Macaca fascicularis Cytochrome b-c1 complex subunit Rieske, mitochondrial (EGM_09529)

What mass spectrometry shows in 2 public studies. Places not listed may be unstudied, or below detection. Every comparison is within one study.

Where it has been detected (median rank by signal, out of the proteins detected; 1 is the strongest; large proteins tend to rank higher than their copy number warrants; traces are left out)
* cerebral cortex	no. 340 of 5300 (1 study)
* spinal cord	no. 520 of 5200 (1 study)
* liver	no. 580 of 4300 (1 study)